Title: Slc1a4 (Amino acid transporter) in Rattus norvegicus

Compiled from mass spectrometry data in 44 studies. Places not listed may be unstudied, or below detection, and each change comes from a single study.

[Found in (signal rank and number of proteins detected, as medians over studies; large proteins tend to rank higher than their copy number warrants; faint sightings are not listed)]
- cerebellar white matter | no. 540 of 4900 (1 study)
- cultured neuronal cells | no. 660 of 6300 (1 study)
- cerebellum molecular layer | no. 610 of 5100 (1 study)
- cortical neurons | no. 710 of 3300 (2 studies, 450 to 960)
- cardiac fibroblasts | no. 740 of 2800 (1 study)
- hippocampus | no. 1100 of 4400 (9 studies, middle half 1100 to 1500)
- neocortex | no. 1100 of 3300 (1 study)
- medial amygdala | no. 1300 of 4500 (1 study)
- cerebral cortex | no. 1300 of 3900 (1 study)
- bone marrow mesenchymal stromal cells | no. 1800 of 7300 (1 study)
- brain | no. 1300 of 3600 (4 studies, 930 to 1400)
- astrocytes | no. 1500 of 3700 (1 study)
- lung | no. 2300 of 7600 (2 studies, 2000 to 2600)
- primitive heart tube | no. 2500 of 7100 (1 study)
- cardiomyocyte-neuron co-culture | no. 1500 of 2500 (1 study)
- trigeminal ganglion | no. 2200 of 4800 (1 study)
- submandibular gland | no. 2300 of 4700 (1 study)
- cardiomyocytes | no. 2200 of 4000 (3 studies, 1500 to 2900)
- spinal cord | no. 2900 of 6700 (2 studies)
- heart primordium | no. 3000 of 7200 (1 study)
- NR8383 cells | no. 2900 of 6000 (1 study)
- INS-1 cells | no. 2800 of 5000 (1 study)
- R28 cells | no. 2600 of 4200 (1 study)
- frontal cortex | no. 3200 of 5800 (2 studies, 3000 to 3500)
- atrial cardiomyocytes | no. 2900 of 4400 (1 study)
- testis | no. 3500 of 5600 (1 study)
- INS-1E cells | no. 5400 of 10000 (1 study)

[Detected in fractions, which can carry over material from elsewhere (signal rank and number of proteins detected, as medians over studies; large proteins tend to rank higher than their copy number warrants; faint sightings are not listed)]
- L6 myoblasts, membranes | no. 560 of 6200 (1 study)
- cultured neuronal cells, culture medium | no. 470 of 2900 (1 study)
- striatum, membranes | no. 620 of 2400 (1 study)
- hippocampus, synaptoneurosomes | no. 940 of 3800 (1 study)

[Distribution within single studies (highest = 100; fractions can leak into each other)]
- lung 100, testis 42, kidney 27

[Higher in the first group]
- NHE6 knockout vs wild type [hippocampus of 8.5-month-old male rats]: 1.5-fold (n=7)
- Tbx18 transduction vs GFP transduction [neonatal rat ventricular myocytes in culture]: 1.6-fold (n=5)

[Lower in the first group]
- 1 day of differentiation vs undifferentiated myoblasts [membrane-enriched fraction of rat L6 myoblast cell line differentiated into myotubes]: 1.4-fold (n=3)
- 3 days of differentiation vs undifferentiated myoblasts [membrane-enriched fraction of rat L6 myoblast cell line differentiated into myotubes]: 1.9-fold (n=3)
- 7-day myotubes vs undifferentiated myoblasts [membrane-enriched fraction of rat L6 myoblast cell line differentiated into myotubes]: 1.8-fold (n=3)

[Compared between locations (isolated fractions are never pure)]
- synaptic vesicle fraction vs synaptosome fraction [Rattus norvegicus brain]: 3.4-fold lower (n=3)
- brain vs liver [Rattus norvegicus]: quantified only in brain (n=3)
- cardiac fibroblasts vs cardiomyocytes [Rattus norvegicus]: 3-fold higher (n=3)
- cytoplasm vs total lysate [Rattus norvegicus INS-1E cells]: 6.8-fold lower (n=3)
- lung vs kidney [Rattus norvegicus]: 3.5-fold higher (n=4)